Protein content of autophagic vesicles purified from untreated juvenile mouse brain slices (rows 1–304 of 1827)

Acute coronal brain slices, described as hippocampal, were cut from juvenile C57BL/6 mice, kept in oxygenated artificial cerebrospinal fluid and left untreated as the control for an NMDA-induced long-term depression protocol. Autophagic vesicles, the double-membrane compartments that engulf cytoplasmic material for delivery to lysosomes, were purified from the post-nuclear supernatant by fractionation. Proteins in this fraction represent autophagic cargo together with whatever co-purifies with the vesicles.

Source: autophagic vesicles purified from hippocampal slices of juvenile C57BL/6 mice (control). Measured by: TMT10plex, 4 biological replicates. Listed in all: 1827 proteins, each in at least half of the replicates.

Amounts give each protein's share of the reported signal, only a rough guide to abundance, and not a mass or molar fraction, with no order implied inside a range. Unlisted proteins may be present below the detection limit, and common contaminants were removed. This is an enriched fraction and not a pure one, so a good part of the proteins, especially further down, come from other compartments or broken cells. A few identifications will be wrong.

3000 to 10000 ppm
Aconitate hydratase, mitochondrial (Aco2)
Acyl-CoA synthetase long-chain family member 6 (ACSL6)
Mitochondrial inner membrane m-AAA protease component AFG3L2 (Afg3l2)
Ankyrin-2 (Ank2)
Sodium/potassium-transporting ATPase subunit alpha-1 (Atp1a1)
Sodium/potassium-transporting ATPase subunit alpha (ATP1A2)
Sodium/potassium-transporting ATPase subunit alpha-3 (Atp1a3)
Sodium/potassium-transporting ATPase subunit beta-1 (Atp1b1)
Calcium-transporting ATPase (ATP2A2)
Plasma membrane calcium-transporting ATPase 1 (Atp2b1)
Calcium-transporting ATPase (ATP2B2)
ATP synthase subunit gamma (ATP5C1)
ATP synthase F(0) complex subunit B1, mitochondrial (ATP5F1)
ATP synthase F(1) complex subunit alpha, mitochondrial (Atp5f1a)
ATP synthase peripheral stalk subunit d, mitochondrial (Atp5pd)
V-type proton ATPase subunit a (ATP6V0A1)
Protein bassoon (Bsn)
Calcium/calmodulin-dependent protein kinase type II subunit alpha (Camk2a)
Calnexin (Canx)
Cytochrome c oxidase subunit 4 isoform 1, mitochondrial (COX4I1)
Cytochrome c oxidase subunit 6C (Cox6c)
Dihydrolipoyllysine-residue acetyltransferase component of pyruvate dehydrogenase complex, mitochondrial (Dlat)
Cytoplasmic dynein 1 heavy chain 1 (Dync1h1)
Guanine nucleotide-binding protein G(o) subunit alpha (Gnao1)
Glycerol-3-phosphate dehydrogenase, mitochondrial (Gpd2)
Hexokinase 1, isoform CRA_f (HK1)
Endoplasmic reticulum chaperone BiP (Hspa5)
Heat shock cognate 71 kDa protein (Hspa8)
MICOS complex subunit MIC60 (IMMT)
Mitochondrial proton/calcium exchanger protein (Letm1)
Microtubule-associated protein 1A (MAP1A)
Microtubule-associated protein 1B (Map1b)
Microtubule-associated protein 2 (Map2)
Microtubule-associated protein 6 (Map6)
Myosin-10 (MYH10)
Unconventional myosin-Va (MYO5A)
Neural cell adhesion molecule 1 (NCAM1)
Vesicle-fusing ATPase (Nsf)
Dynamin-like GTPase OPA1, mitochondrial (Opa1)
Succinyl-CoA:3-ketoacid coenzyme A transferase 1, mitochondrial (Oxct1)
Protein piccolo (Pclo)
Prohibitin-2 (Phb2)
Pyruvate kinase PKM (Pkm)
Plectin (PLEC)
Solute carrier family 12 member 5 (Slc12a5)
Excitatory amino acid transporter 2 (Slc1a2)
Mitochondrial 2-oxoglutarate/malate carrier protein (SLC25A11)
Electrogenic aspartate/glutamate antiporter SLC25A12, mitochondrial (Slc25a12)
Solute carrier family 25 member 3 (Slc25a3)
ADP/ATP translocase 1 (Slc25a4)
ADP/ATP translocase 2 (Slc25a5)
Spectrin beta chain, non-erythrocytic 1 (Sptbn1)
SRC kinase-signaling inhibitor 1 (SRCIN1)
Syntaxin-binding protein 1 (Stxbp1)
Mitochondrial import receptor subunit TOM70 (Tomm70)
Cytochrome b-c1 complex subunit 7 (UQCRB)
Cytochrome b-c1 complex subunit 2, mitochondrial (Uqcrc2)
Non-selective voltage-gated ion channel VDAC1 (Vdac1)
Voltage-dependent anion-selective channel protein 2 (VDAC2)
Protein Vdac3-ps1 (VDAC3)

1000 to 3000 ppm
4-aminobutyrate aminotransferase, mitochondrial (Abat)
Iron-sulfur clusters transporter ABCB7, mitochondrial (Abcb7)
Acetyl-CoA acetyltransferase, mitochondrial (Acat1)
Long-chain-fatty-acid--CoA ligase 1 (ACSL1)
Acylglycerol kinase, mitochondrial (Agk)
CD166 antigen (ALCAM)
Aldhehyde dehydrogenase family 5, subfamily A1 (ALDH5A1)
Amphiphysin (AMPH)
AP-2 complex subunit mu (Ap2m1)
AP-3 complex subunit delta-1 (Ap3d1)
ATPase family AAA domain-containing protein 3A (Atad3a)
Atlastin-1 (Atl1)
Sodium/potassium-transporting ATPase subunit beta-2 (Atp1b2)
Calcium-transporting ATPase (ATP2B3)
Calcium-transporting ATPase (ATP2B4)
ATP synthase F(1) complex catalytic subunit beta, mitochondrial (Atp5f1b)
ATP synthase F(0) complex subunit e, mitochondrial (Atp5me)
ATP synthase F(0) complex subunit f, mitochondrial (Atp5mf)
ATP synthase F(0) complex subunit g, mitochondrial (Atp5mg)
ATP synthase peripheral stalk subunit OSCP, mitochondrial (Atp5po)
V-type proton ATPase subunit d 1 (Atp6v0d1)
ATPase, H+ transporting, lysosomal V1 subunit G2, isoform CRA_a (ATP6V1G2)
Phospholipid-transporting ATPase IA (Atp8a1)
Brain acid soluble protein 1 (Basp1)
D-beta-hydroxybutyrate dehydrogenase, mitochondrial (Bdh1)
Voltage-dependent calcium channel subunit alpha-2/delta-1 (Cacna2d1)
Calcium/calmodulin-dependent protein kinase type II subunit beta (Camk2b)
CaM kinase-like vesicle-associated protein (CAMKV)
Caskin-1 (Caskin1)
Cell cycle exit and neuronal differentiation protein 1 (Cend1)
MICOS complex subunit (CHCHD3)
MICOS complex subunit (CHCHD6)
CDGSH iron-sulfur domain-containing protein 1 (Cisd1)
Citron Rho-interacting kinase (CIT)
Creatine kinase U-type, mitochondrial (Ckmt1)
Clathrin heavy chain (CLTC)
2',3'-cyclic-nucleotide 3'-phosphodiesterase (Cnp)
Contactin-1 (Cntn1)
Contactin-associated protein 1 (Cntnap1)
Coronin-1A (Coro1a)
Coronin-1C (Coro1c)
Cytochrome c oxidase subunit 5A, mitochondrial (Cox5a)
Cytochrome c oxidase subunit 5B, mitochondrial (Cox5b)
Dihydropyrimidinase-related protein 1 (Crmp1)
Citrate synthase, mitochondrial (Cs)
NADH-cytochrome b5 reductase 3 (Cyb5r3)
Cytochrome c1, heme protein, mitochondrial (Cyc1)
Cholesterol 24-hydroxylase (CYP46A1)
Serine/threonine-protein kinase DCLK1 (DCLK1)
Dynactin subunit 1 (DCTN1)
Disks large homolog 4 (Dlg4)
Dihydrolipoyllysine-residue succinyltransferase component of 2-oxoglutarate dehydrogenase complex, mitochondrial (Dlst)
DnaJ homolog subfamily C member 11 (Dnajc11)
Dynamin-1 (Dnm1)
Inactive dipeptidyl peptidase 10 (DPP10)
Dipeptidyl aminopeptidase-like protein 6 (DPP6)
Dihydropyrimidinase-related protein 2 (Dpysl2)
Elongation factor 1-alpha 1 (Eef1a1)
Elongation factor 1-alpha 2 (Eef1a2)
Band 4.1-like protein 1 (EPB41L1)
Band 4.1-like protein 3 (Epb41l3)
ERC protein 2 (Erc2)
Electron transfer flavoprotein subunit beta (Etfb)
Electron transfer flavoprotein-ubiquinone oxidoreductase, mitochondrial (ETFDH)
Nuclease EXOG, mitochondrial (Exog)
Redox-regulatory protein FAM213A (FAM213A)
Flotillin-2 (Flot2)
Neuromodulin (Gap43)
Ganglioside-induced differentiation-associated protein 1 (Gdap1)
Glycerol kinase (Gk)
Glutaminase kidney isoform, mitochondrial (Gls)
Glutamate dehydrogenase 1, mitochondrial (Glud1)
Aspartate aminotransferase, mitochondrial (Got2)
Glycoprotein m6b, isoform CRA_a (GPM6B)
G protein-regulated inducer of neurite outgrowth 1 (Gprin1)
Glutamate receptor 1 (Gria1)
Glutamate receptor 2 (GRIA2)
Glutamate receptor ionotropic, NMDA 1 (GRIN1)
Glutamate receptor ionotropic, NMDA 2B (GRIN2B)
Metabotropic glutamate receptor 3 (Grm3)
Trifunctional enzyme subunit alpha, mitochondrial (Hadha)
Trifunctional enzyme subunit beta, mitochondrial (Hadhb)
Heat shock 70 kDa protein 12A (Hspa12a)
Stress-70 protein, mitochondrial (Hspa9)
60 kDa heat shock protein, mitochondrial (Hspd1)
Intercellular adhesion molecule 5 (Icam5)
Isocitrate dehydrogenase [NAD] subunit alpha, mitochondrial (Idh3a)
Isocitrate dehydrogenase (IDH3B)
IQ motif and SEC7 domain-containing protein 1 (IQSEC1)
Inositol 1,4,5-trisphosphate-gated calcium channel ITPR1 (Itpr1)
L1 cell adhesion molecule (L1CAM)
Lon protease homolog, mitochondrial (Lonp1)
Low density lipoprotein receptor-related protein 1 (LRP1)
Leucine-rich PPR motif-containing protein, mitochondrial (Lrpprc)
Limbic system-associated membrane protein (LSAMP)
Microtubule-actin cross-linking factor 1 (MACF1)
Amine oxidase [flavin-containing] A (Maoa)
Amine oxidase [flavin-containing] B (Maob)
Microtubule-associated protein (MAP4)
Microtubule-associated protein tau (Mapt)
Myelin basic protein (MBP)
Calcium uniporter protein, mitochondrial (Mcu)
Malate dehydrogenase, mitochondrial (Mdh2)
Mitofusin-2 (Mfn2)
Mitochondrial pyruvate carrier 2 (Mpc2)
Mitochondrial amidoxime reducing component 2 (Mtarc2)
Mitochondrial carrier homolog 1 (Mtch1)
Mitochondrial carrier homolog 2 (MTCH2)
Microtubule cross-linking factor 3 (Mtcl3)
Cytochrome c oxidase subunit 2 (Mtco2)
NADH-ubiquinone oxidoreductase chain 4 (Mtnd4)
Metaxin-1 (MTX1)
Myo18a protein (MYO18A)
Neural cell adhesion molecule 2 (Ncam2)
Nck-associated protein 1 (NCKAP1)
NADH dehydrogenase [ubiquinone] 1 alpha subcomplex subunit 12 (Ndufa12)
NADH dehydrogenase [ubiquinone] 1 alpha subcomplex subunit 13 (Ndufa13)
Cytochrome c oxidase subunit NDUFA4 (Ndufa4)
NADH dehydrogenase [ubiquinone] 1 alpha subcomplex subunit 6 (Ndufa6)
NADH dehydrogenase [ubiquinone] 1 alpha subcomplex subunit 8 (Ndufa8)
NADH dehydrogenase [ubiquinone] 1 alpha subcomplex subunit 9, mitochondrial (NDUFA9)
NADH dehydrogenase [ubiquinone] 1 beta subcomplex subunit 10 (Ndufb10)
NADH dehydrogenase [ubiquinone] 1 beta subcomplex subunit 5, mitochondrial (Ndufb5)
NADH dehydrogenase [ubiquinone] 1 beta subcomplex subunit 7 (Ndufb7)
NADH dehydrogenase [ubiquinone] 1 beta subcomplex subunit 9 (Ndufb9)
NADH dehydrogenase [ubiquinone] 1 subunit C2 (Ndufc2)
NADH-ubiquinone oxidoreductase 75 kDa subunit, mitochondrial (Ndufs1)
NADH dehydrogenase [ubiquinone] iron-sulfur protein 4, mitochondrial (NDUFS4)
NADH dehydrogenase [ubiquinone] flavoprotein 1, mitochondrial (NDUFV1)
Neurofascin (NFASC)
NAD(P) transhydrogenase, mitochondrial (Nnt)
Neuroplastin (Nptn)
Neurexin-3-beta (NRXN3)
2-oxoglutarate dehydrogenase complex component E1 (Ogdh)
Protein Ogdhl (OGDHL)
Paralemmin-1 (Palm)
Pyruvate carboxylase (Pcx)
cGMP-dependent 3',5'-cyclic phosphodiesterase (Pde2a)
Pyruvate dehydrogenase E1 component subunit alpha, somatic form, mitochondrial (Pdha1)
Pyruvate dehydrogenase protein X component, mitochondrial (Pdhx)
ATP-dependent 6-phosphofructokinase, muscle type (Pfkm)
ATP-dependent 6-phosphofructokinase (PFKP)
Prohibitin 1 (Phb1)
Liprin-alpha-3 (Ppfia3)
Protein kinase C beta type (Prkcb)
Protein kinase C epsilon type (Prkce)
Protein kinase C gamma type (Prkcg)
PH and SEC7 domain-containing protein 3 (PSD3)
Ras-related protein Rab-10 (Rab10)
Ras-related protein Rab-11B (Rab11b)
RAB14 protein (RAB14)
Ras-related protein Rab-1A (Rab1a)
Ras-related protein Rab-2A (Rab2a)
Ras-related protein Rab-3A (Rab3a)
Ras-related protein Rab-7a (Rab7a)
RAS-related C3 botulinum substrate 1 (RAC1)
Mitochondrial Rho GTPase 1 (Rhot1)
Rabphilin-3A (Rph3a)
60S ribosomal protein L4 (RPL4)
Large ribosomal subunit protein uL30 (Rpl7)
Dolichyl-diphosphooligosaccharide--protein glycosyltransferase subunit 1 (Rpn1)
Small ribosomal subunit protein eS19 (Rps19)
Small ribosomal subunit protein uS5 (Rps2)
Small ribosomal subunit protein uS3 (Rps3)
Small ribosomal subunit protein eS1 (Rps3a)
Reticulon (RTN1)
Reticulon-3 (Rtn3)
Reticulon-4 (Rtn4)
Ryanodine receptor 2 (Ryr2)
Phosphatidylinositol-3-phosphatase SAC1 (Sacm1l)
Sorting and assembly machinery component 50 homolog (Samm50)
Secretory carrier-associated membrane protein 5 (Scamp5)
Saccharopine dehydrogenase-like oxidoreductase (Sccpdh)
Septin-7 (SEPT7)
Sideroflexin-1 (Sfxn1)
Sideroflexin-3 (Sfxn3)
Sideroflexin-5 (Sfxn5)
Signal-regulatory protein alpha (SIRPA)
Excitatory amino acid transporter 1 (Slc1a3)
Tricarboxylate transport protein, mitochondrial (Slc25a1)
Mitochondrial glutamate carrier 1 (Slc25a22)
Mitochondrial adenyl nucleotide antiporter SLC25A23 (Slc25a23)
Mitochondrial adenyl nucleotide antiporter SLC25A25 (Slc25a25)
Proton-coupled zinc antiporter SLC30A9, mitochondrial (Slc30a9)
Amino acid transporter heavy chain SLC3A2 (Slc3a2)
Anion exchange protein (SLC4A10)
Anion exchange protein (SLC4A4)
Sodium- and chloride-dependent GABA transporter 3 (Slc6a11)
Sodium/calcium exchanger 1 (SLC8A1)
Sodium/calcium exchanger 2 (Slc8a2)
Synaptosomal-associated protein 25 (Snap25)
Syntaphilin (Snph)
Sortilin (Sort1)
Spectrin alpha chain, non-erythrocytic 1 (SPTAN1)
Protein Sptbn2 (SPTBN2)
Syntaxin-1A (Stx1a)
Syntaxin-1B (Stx1b)
Succinate--CoA ligase [ADP-forming] subunit beta, mitochondrial (Sucla2)
Succinate--CoA ligase [ADP/GDP-forming] subunit alpha, mitochondrial (Suclg1)
Synaptic vesicle glycoprotein 2A (Sv2a)
Synapsin-1 (Syn1)
Ras/Rap GTPase-activating protein SynGAP (Syngap1)
Synaptophysin (Syp)
Synaptotagmin I (SYT1)
Synaptotagmin II (SYT2)
Transcription factor A, mitochondrial (TFAM)
Elongation factor Tu, mitochondrial (Tufm)
Cytochrome b-c1 complex subunit 1, mitochondrial (Uqcrc1)
Cytochrome b-c1 complex subunit Rieske, mitochondrial (Uqcrfs1)
Cytochrome b-c1 complex subunit 8 (Uqcrq)
Vesicle-associated membrane protein-associated protein A (Vapa)
Transitional endoplasmic reticulum ATPase (Vcp)

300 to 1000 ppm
Beta-adducin (Add2)
Arf-GAP with GTPase, ANK repeat and PH domain-containing protein 2 (Agap2)
MICOS complex subunit Mic26 (Apoo)
B-cell receptor-associated protein 31 (Bcap31)
Calcium/calmodulin-dependent protein kinase type II subunit gamma (Camk2g)
Dihydrolipoyl dehydrogenase, mitochondrial (Dld)
Dihydropyrimidinase-related protein 3 (Dpysl3)
Band 4.1-like protein 2 (Epb41l2)
Guanine nucleotide-binding protein G(z) subunit alpha (Gnaz)
Neuronal membrane glycoprotein M6-a (Gpm6a)
Glutamate receptor 3 (GRIA3)
Metabotropic glutamate receptor 5 (GRM5)
Myristoylated alanine-rich C-kinase substrate (Marcks)
Neutral cholesterol ester hydrolase 1 (Nceh1)
NADH dehydrogenase [ubiquinone] 1 alpha subcomplex subunit 7 (Ndufa7)
NADH dehydrogenase [ubiquinone] 1 alpha subcomplex assembly factor 2 (Ndufaf2)
NADH dehydrogenase [ubiquinone] 1 beta subcomplex subunit 4 (Ndufb4)
NADH dehydrogenase [ubiquinone] 1 beta subcomplex subunit 8, mitochondrial (Ndufb8)
Neurexin-1 (Nrxn1)
NADPH--cytochrome P450 reductase (Por)
Regulator of microtubule dynamics protein 3 (Rmdn3)
Large ribosomal subunit protein uL3 (Rpl3)
Large ribosomal subunit protein eL6 (Rpl6)
Ribosome-binding protein 1 (RRBP1)
Mitochondrial glutamate carrier 2 (Slc25a18)
Mitochondrial carnitine/acylcarnitine carrier protein (Slc25a20)
Stomatin-like protein 2, mitochondrial (Stoml2)
Synaptic vesicle glycoprotein 2B (Sv2b)
Synapsin-2 (Syn2)
Mitochondrial import inner membrane translocase subunit TIM44 (Timm44)
Transmembrane protein 65 (Tmem65)
Thiosulfate sulfurtransferase (Tst)

Values are each protein's share of the summed signal in the sample, not absolute amounts. Mitochondrial proteins rank prominently, including ATP synthase subunits, VDAC channels, ADP/ATP and aspartate/glutamate carriers, TOM70 and MIC60, alongside neuronal and synaptic proteins such as MAP2, bassoon, piccolo, Munc18-1 (Stxbp1) and CaMKII alpha. Mitochondria are a common autophagic cargo, but a density-based vesicle preparation can also carry over free mitochondria and membrane fragments, which would explain abundant plasma-membrane pumps such as the Na+/K+-ATPase. The astrocytic transporter EAAT2 (Slc1a2) also ranks high, so not all of the content comes from neurons.